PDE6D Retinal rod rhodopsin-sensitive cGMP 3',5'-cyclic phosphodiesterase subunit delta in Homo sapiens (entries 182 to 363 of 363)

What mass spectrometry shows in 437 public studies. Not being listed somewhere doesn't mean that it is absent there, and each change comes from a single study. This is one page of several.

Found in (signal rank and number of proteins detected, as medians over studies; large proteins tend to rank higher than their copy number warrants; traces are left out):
  Ramos cells — rank 3700 of 6600 (3 studies, 2000 to 4100)
  umbilical vein endothelial cells — rank 3500 of 5900 (3 studies, 2400 to 4500)
  SUM159PT cells — rank 3500 of 6000 (2 studies, 2900 to 4200)
  blood outgrowth endothelial cells — rank 4200 of 8300 (1 study)
  SaOS-2 cells — rank 3800 of 7000 (1 study)
  HT-29 cells — rank 4400 of 9100 (3 studies, 4000 to 4700)
  brain endothelial cells — rank 4300 of 8500 (1 study)
  iPSC-derived cardiomyocytes — rank 3700 of 6500 (3 studies, 2300 to 4700)
  lung endothelial cells — rank 4300 of 8500 (1 study)
  THP-1 cells — rank 3700 of 6200 (2 studies, 3400 to 3900)
  anterior lens capsule — rank 3400 of 5500 (1 study)
  iPSC-derived midbrain progenitor cells — rank 3800 of 6700 (1 study)
  luminal progenitor cells — rank 3600 of 5800 (1 study)
  U-87 MG cells — rank 4200 of 7900 (2 studies, 3300 to 5000)
  LS180 cells — rank 4900 of 11000 (1 study)
  HepG2 cells — rank 4300 of 8200 (9 studies, middle half 3000 to 5200)
  BT40 cells — rank 3200 of 4600 (1 study)
  prefrontal cortex — rank 4300 of 8500 (1 study)
  organotypic epidermis — rank 3900 of 6700 (1 study)
  A549-ACE2 cells — rank 3400 of 5100 (1 study)
  Merkel cell carcinoma xenograft tumor (Homo sapiens with Mus musculus) — rank 4900 of 11000 (1 study)
  interventricular septum — rank 3500 of 5400 (1 study)
  OECM-1 cells — rank 3900 of 6700 (1 study)
  brain organoids (Homo sapiens with Oropouche virus) — rank 3400 of 5200 (1 study)
  GAMG cells — rank 4000 of 7000 (2 studies, 2900 to 5100)
  SK-OV-3 cells — rank 3300 of 4800 (1 study)
  A375R cells — rank 3600 of 5600 (1 study)
  HPNE cells — rank 3400 of 4900 (1 study)
  pluripotent stem cells — rank 3600 of 5600 (1 study)
  A549-ACE2 cells (Homo sapiens with Severe acute respiratory syndrome coronavirus 2) — rank 3500 of 5200 (1 study)
  LNCaP cells — rank 3900 of 6600 (3 studies, 3400 to 5900)
  T47D cells — rank 3700 of 5900 (1 study)
  BLM cells — rank 4200 of 7700 (1 study)
  MCF10A cells — rank 4100 of 7300 (4 studies, 4000 to 4400)
  myotubes — rank 3400 of 4800 (1 study)
  lentoid bodies — rank 4500 of 8700 (1 study)
  SW620 cells — rank 4000 of 6800 (3 studies, 3500 to 4100)
  colorectal tumor — rank 4400 of 8000 (2 studies, 4300 to 4500)
  U937 cells — rank 3900 of 6400 (1 study)
  CD8+ CAR-T cells — rank 3900 of 6400 (1 study)
  CA1 region of hippocampus — rank 3600 of 5300 (1 study)
  hippocampus — rank 3600 of 5300 (1 study)
  jejunal mucosa — rank 4000 of 6400 (1 study)
  ovarian tumor — rank 4300 of 7700 (2 studies, 3900 to 4700)
  NCI-H1975 cells — rank 4400 of 7900 (1 study)
  U1 cells (Homo sapiens with Human immunodeficiency virus 1) — rank 4000 of 6400 (1 study)
  microglia — rank 4200 of 7200 (1 study)
  H441 cells — rank 4400 of 7700 (2 studies, 3700 to 5000)
  jejunal enteroids — rank 4100 of 6700 (1 study)
  lung — rank 4700 of 8800 (3 studies, 3700 to 5000)
  trophectoderm-like cells — rank 4600 of 8600 (1 study)
  A549 cells (Homo sapiens with Influenza A virus) — rank 4300 of 7300 (2 studies, 3800 to 4700)
  skin — rank 3600 of 5200 (1 study)
  vertebra — rank 3800 of 5700 (1 study)
  NCI-H2030 cells — rank 4000 of 6200 (1 study)
  A2780 cells — rank 4300 of 7300 (1 study)
  kidney endothelial cells — rank 4600 of 8500 (1 study)
  A549 cells (Homo sapiens with Influenza B virus) — rank 3700 of 5300 (1 study)
  MEG-01 cells — rank 4400 of 7300 (2 studies, 4100 to 4600)
  SK-N-BE(2) cells (Homo sapiens with Human alphaherpesvirus 3) — rank 3800 of 5600 (1 study)
  dermal microvascular endothelial cells — rank 4200 of 6700 (2 studies, 3700 to 4800)
  Flp-In 293 cells — rank 4500 of 7700 (1 study)
  TT cells — rank 4700 of 8100 (1 study)
  cerebral cortex — rank 3900 of 5600 (3 studies, 1600 to 4300)
  HaCaT cells — rank 4900 of 9000 (2 studies, 4200 to 5600)
  liver sinusoidal endothelial cells — rank 4300 of 6800 (1 study)
  lung tumor — rank 4300 of 6600 (2 studies, 4100 to 4400)
  GP2d cells — rank 4300 of 6700 (1 study)
  placenta barrier model — rank 4400 of 7000 (1 study)
  cultured cancer cells — rank 4800 of 8300 (1 study)
  SKOV3-IP1 cells — rank 4300 of 6300 (1 study)
  WM239A cells — rank 4600 of 7100 (1 study)
  intestinal organoid monolayers (Homo sapiens with microbial community) — rank 4300 of 6300 (1 study)
  N/TERT-1 keratinocytes — rank 4500 of 6900 (1 study)
  MD55A3 cells — rank 4800 of 7700 (1 study)
  pericytes — rank 4400 of 6500 (1 study)
  iPSC-derived neuronal cells — rank 4800 of 7600 (1 study)
  patient-derived tumoroids — rank 4500 of 6600 (1 study)
  PSN1 cells — rank 5300 of 8900 (1 study)
  293T cells (Homo sapiens with Severe acute respiratory syndrome coronavirus 2) — rank 4900 of 7600 (1 study)
  293T cells — rank 4900 of 7600 (1 study)
  A549-hACE2 cells — rank 4600 of 6700 (1 study)
  Ewing sarcoma cells — rank 4800 of 7300 (1 study)
  A549-hACE2 cells (Homo sapiens with Severe acute respiratory syndrome coronavirus 2) — rank 4600 of 6700 (1 study)
  KYSE-270 cells — rank 5200 of 8300 (1 study)
  NCI-H660 cells — rank 5600 of 9500 (1 study)
  IMR-90 cells — rank 5100 of 7500 (1 study)
  A-498 cells — rank 5100 of 7400 (1 study)
  OV81.2 cells — rank 5000 of 7200 (1 study)
  HFFF-TERT fibroblasts (Homo sapiens with Human betaherpesvirus 5) — rank 5200 of 7800 (1 study)
  HT-1080 cells — rank 5500 of 8500 (2 studies, 4900 to 6200)
  iPSC-derived neural cells — rank 5500 of 8300 (1 study)
  head and neck squamous cell carcinoma tumor — rank 5900 of 9200 (1 study)
  embryoid bodies — rank 6300 of 9000 (1 study)

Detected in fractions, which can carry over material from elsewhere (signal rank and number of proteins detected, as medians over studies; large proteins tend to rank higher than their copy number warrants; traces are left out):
  U937 cells, culture medium — rank 420 of 2100 (1 study)
  SW480 cells, culture medium — rank 810 of 5100 (1 study)

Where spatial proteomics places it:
  cytosol — U2OS cells, HEK293 cells, SGBS adipocytes, SGBS preadipocytes, iNeurons, CFBE41o- cells

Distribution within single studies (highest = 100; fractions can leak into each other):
  MDA-MB-157 cells 100, MCF7 cells 77, CAL-51 cells 65, HCC1143 cells 64, down to HCC38 cells 46
  G-361 cells 100, SK-MEL-1 cells 97, SH-4 cells 60, RPMI-7951 cells 57, down to SK-MEL-3 cells 42
  COR-L24 cells 100, TT cells 22, KYSE-270 cells 12, SU.86.86 cells 7
  Jurkat cells 100, HEK293T cells 53, SK-N-AS cells 52, CAL-33 cells 47
  HLF cells 100, SNU-387 cells 99, PH5CH hepatocytes 98, SNU-182 cells 86, down to HuH-6 cells 25
  Jurkat cells 100, A431 cells 65, SK-MEL-2 cells 62, MCF7 cells 57, down to K562 cells 15
  Jurkat cells 100, HEK293 cells 48, MCF7 cells 46, U2OS cells 37, down to K562 cells 10
  HLF cells 100, SNU-387 cells 98, PH5CH cells 98, SNU-182 cells 86, down to Huh-6 cells 25
  NOMO-1 cells 100, MOLM-16 cells 55, K562 cells 38
  fractions of HEK293T cells: whole 100, microsomes 61, REEP5-positive ER membrane vesicles 25

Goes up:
  22Rv1 prostate cancer cells vs benign RWPE-1 cells, both in MEM [human 22Rv1 prostate cancer cells vs human RWPE-1 benign prostate epithelial cells]: 2.1× (n=3)
  SARS-CoV-2 infection vs mock, both vehicle-treated [primary normal human bronchial epithelial cells (NHBE) grown in culture]: quantified only in SARS-CoV-2 vehicle (n=6)
  SARS-CoV-2 infection (24 h) vs mock [human Calu-3 cells]: 1.8× (n=3)
  INCB054329 vs vehicle in DSP-corrected organoids [human pluripotent stem cell-derived cardiac organoids (DM-matured) with corrected DSP gene]: 1.5× (n=4)
  day 43 vs day 0 of differentiation [human cerebral organoids derived from stem cells]: 1.6× (n=4)
  day 70 vs day 0 of differentiation [human cerebral organoids derived from stem cells]: 1.5× (n=4)
  cortical organoids (IDMA medium) vs undifferentiated iPSCs [10-week cortical organoids differentiated from human induced pluripotent stem cells vs human induced pluripotent stem cells (UCLiOO017-A-1 line)]: 2.9× (n=3)
  cortical organoids (BrainPhys medium) vs undifferentiated iPSCs [10-week cortical organoids differentiated from human induced pluripotent stem cells vs human induced pluripotent stem cells (UCLiOO017-A-1 line)]: 1.8× (n=3)
  5 µM FRB44 vs untreated [patient-derived GNS166 glioma stem cells cultured as adherent neural stem cell cultures]: 1.9× (n=4)
  5 µM FRB56 vs untreated [patient-derived GNS166 glioma stem cells cultured as adherent neural stem cell cultures]: 2.2× (n=4)
  MG132 vs DMSO in cysteine-free medium [human HEK293T cells]: 1.9× (n=4)
  HNF4A DNA-binding domain deletion vs wild type, at day 9 [hepatic progenitor cells (day 9 of differentiation) derived from human embryonic stem cells]: 1.6× (n=4)
  venetoclax-azacitidine resistant subline vs parental [human HL-60 acute myeloid leukemia cells]: 1.6× (n=4)
  sodium butyrate (0.5 mM, 5 days) vs undifferentiated [human HL-60 clone 15 cells]: 1.5× (n=4)
  sodium butyrate plus IL-5 (5 days) vs undifferentiated [human HL-60 clone 15 cells]: 1.7× (n=4)
  PSTK knockout vs wild type [human HT-1080 cells]: 1.5× (n=5)
  day 2 vs day 0 of neuronal differentiation [H9 human embryonic stem cells differentiating into induced neurons by NGN2 induction]: 1.7× (n=2)
  day 4 vs day 0 of neuronal differentiation [H9 human embryonic stem cells differentiating into induced neurons by NGN2 induction]: 2.1× (n=2)
  day 6 vs day 0 of neuronal differentiation [H9 human embryonic stem cells differentiating into induced neurons by NGN2 induction]: 2.1× (n=2)
  day 8 vs day 0 of neuronal differentiation [H9 human embryonic stem cells differentiating into induced neurons by NGN2 induction]: 2.4× (n=2); this study has 2 more such comparisons
  day 3 of neuronal differentiation vs undifferentiated iPSCs [human KOLF2.1J iPSCs differentiated into neurons in culture]: 2.7× (n=5)
  day 7 of neuronal differentiation vs undifferentiated iPSCs [human KOLF2.1J iPSCs differentiated into neurons in culture]: 2.5× (n=5)
  day 10 of neuronal differentiation vs undifferentiated iPSCs [human KOLF2.1J iPSCs differentiated into neurons in culture]: 3.2× (n=5)
  day 14 of neuronal differentiation vs undifferentiated iPSCs [human KOLF2.1J iPSCs differentiated into neurons in culture]: 3.4× (n=5); this study has 2 more such comparisons
  day 15 of differentiation vs day 0, wild type [human LUHMES cells differentiated towards neurons in culture]: 2.6× (n=3)
  formalin-fixed paraffin-embedded vs fresh frozen preservation [WHO grade I meningioma tumour tissue from patients]: 1.8× (n=8)
  neural progenitor cells vs pluripotent stem cells [neural progenitor cells differentiated from human induced pluripotent stem cells vs human induced pluripotent stem cells]: 1.6× (n=6)
  PC3 prostate cancer cells vs benign RWPE-1 cells, both in MEM [human PC3 prostate cancer cells vs human RWPE-1 benign prostate epithelial cells]: 2.1× (n=3)
  fragile X syndrome vs control [neurons differentiated from human pluripotent stem cells]: quantified only in FXS (n=4)
  day 8 vs day 0 of neuronal induction, 2D culture [human ReNcell neural stem cells differentiated into neurons]: 2× (n=2)
  day 18 vs day 0 of neuronal induction, 2D culture [human ReNcell neural stem cells differentiated into neurons]: 1.8× (n=2)
  differentiated vs undifferentiated, wild type [human SH-SY5Y neuroblastoma cells]: 1.5× (n=3)
  2 days after wounding vs 1 day after wounding [full-thickness skin biopsies from leg wounds of healthy older adults]: 1.6× (n=14)
  7 days after wounding vs 1 day after wounding [full-thickness skin biopsies from leg wounds of healthy older adults]: 1.4× (n=14)
  2% DMSO vs N2B27 medium without DMSO [human naive pluripotent stem cells differentiated in 2D culture toward trophectoderm]: 2.4×

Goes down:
  dBET6-resistant vs parental [human A1847 ovarian cancer cells]: 2× (n=4)
  CR-1-31-B (10 nM, 36 h) vs DMSO [human A375 melanoma cells]: 1.8× (n=4)
  CR-1-31-B (10 nM, 36 h) vs DMSO [BRAF-inhibitor-resistant human A375R melanoma cells selected with PLX4032]: 1.6× (n=4)
  development group (neonates and infants) vs children and adults [brain microvessels isolated from post-mortem human cortex]: 2.1× (n=10)
  doxycycline-induced EWSR1-ERG knockdown vs untreated [human CHLA-25 Ewing sarcoma cells with doxycycline-inducible EWSR1-ERG shRNA]: 1.7× (n=3)
  3 µM Compound X (18 h) vs DMSO vehicle [primary human intrahepatic cholangiocytes grown in culture]: 2× (n=3)
  invasive carcinoma vs FOXJ1-negative epithelium [laser-microdissected epithelial cells from human fallopian tube lesions and high-grade serous carcinoma]: 1.6× (n=6)
  HSV-1 infection 36 h vs 0 h [human gingival fibroblasts cultured in vitro]: 4.2× (n=3)
  HSV-1 infection 48 h vs 0 h [human gingival fibroblasts cultured in vitro]: 4.3× (n=3)
  HSV-1 infection 72 h vs 0 h [human gingival fibroblasts cultured in vitro]: 3.8× (n=3)
  indisulam (24 h) vs DMSO [human HCT116 cells]: 1.7× (n=6)
  day 17 of differentiation vs day 0 [human induced pluripotent stem cells differentiated into keratinocytes in culture]: 1.6× (n=5)
  day 11 of differentiation vs day 0 iPSCs [human Ff-I01 iPSCs differentiated into hepatocyte-like cells in 2D culture]: 2.3× (n=3)
  day 13 of differentiation vs day 0 iPSCs [human Ff-I01 iPSCs differentiated into hepatocyte-like cells in 2D culture]: 2.9× (n=3)
  day 17 of differentiation vs day 0 iPSCs [human Ff-I01 iPSCs differentiated into hepatocyte-like cells in 2D culture]: 3.6× (n=2)
  day 21 of differentiation vs day 0 iPSCs [human Ff-I01 iPSCs differentiated into hepatocyte-like cells in 2D culture]: 2.8× (n=3)
  chronic BRAF-inhibitor resistant vs parental, both DMSO-treated [human K029A melanoma cells]: 1.3× (n=3)
  CDS2 knockout vs control sgRNA [human K562 leukemia cells]: 1.6× (n=4)
  tamoxifen-resistant (TAMR) vs parental, both serum-starved and unstimulated [human MCF7 breast cancer cells]: 1.6× (n=3)
  doxycycline-induced EWSR1-FLI1 knockdown vs untreated [human MHH-ES-1 Ewing sarcoma cells with doxycycline-inducible EWSR1-FLI1 shRNA]: 1.6× (n=3)
  WEHI-092 (10 µM, 24 h) vs DMSO [human MiaPaCa-2 pancreatic cancer cells]: 1.6× (n=5)
  pomalidomide (24 h) vs DMSO [human MM.1S multiple myeloma cells]: 1.4× (n=2)
  day 59 duct-like organoids vs day 13 pancreatic progenitors [pancreatic cells differentiated in vitro from human embryonic stem cell line HUES8]: 1.5× (n=3)
  MPP8 knockout vs non-targeting control [human SK-N-BE2 neuroblastoma cells expressing Cas9]: 1.8× (n=3)
  GPX1 shRNA knockdown vs non-targeting control shRNA [human T-5H-FC#1 myxoid liposarcoma model cells transduced with lentiviral shRNA, grown as adherent monolayer cultures]: 1.9× (n=3)
  TA shRNA knockdown vs no knockdown, both with doxycycline for 9 days [human WaGa Merkel cell carcinoma cells]: 1.8× (n=3)

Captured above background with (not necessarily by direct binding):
  Flag-UBL3 pull-down vs Flag empty vector [anti-FLAG pull-downs from human MDA-MB-231 cells]: quantified only in Flag-UBL3 (n=3)
  Flag-UBL3 pull-down vs Flag-UBL3 C113/114A mutant pull-down [anti-FLAG pull-downs from human MDA-MB-231 cells]: quantified only in Flag-UBL3 (n=3)
  TLR7 probe vs IgG control [streptavidin pull-downs of cell-surface proximity-labelled human MEL562 melanoma cells]: quantified only in TLR7 probe (n=3)
  APEX2-ULK1 wild type vs APEX2 alone, both tethered to mitochondria [APEX2 proximity-labelling streptavidin pull-downs from human U2OS Flp-In T-REx cells expressing mitochondria-anchored FRB-FIS1]: quantified only in ULK1 wild-type (n=3)

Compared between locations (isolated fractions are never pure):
  late vs early endosomes, infected without amphotericin B [Homo sapiens A549 cells]: 2× higher (n=3)
  density fraction 4 (endo-lysosomal-enriched EVs) vs fraction 1 (plasma membrane-enriched EVs) [extracellular vesicles isolated by density gradient from postmortem brain tissue of individuals with Alzheimer's disease]: 1.5× lower (n=8)
  density fraction 8 vs fraction 1 [extracellular vesicles isolated by density gradient from postmortem brain tissue of individuals with Alzheimer's disease]: 3× lower (n=5)
  nucleus vs cytosol, resting cells [Homo sapiens CD4+ T cells]: 8.1× lower (n=3)
  membrane/organelle fraction vs cytosol, resting cells [Homo sapiens CD4+ T cells]: 3.7× lower (n=3)
  cultured fibroblasts vs cultured keratinocytes [Homo sapiens]: quantified only in fibroblasts (n=5)
  nuclear fraction vs cytoplasmic fraction [Homo sapiens HEK293F cells]: 3.7× lower (n=4)
  microsomes vs cell lysate [human HEK293T cells expressing cleavable epitope-tagged REEP5]: 1.7× lower (n=3)
  HepG2 cells vs PH5CH hepatocytes [Homo sapiens]: 2.7× lower (n=3)
  skull vs pelvis [Homo sapiens]: 1.5× lower (n=15)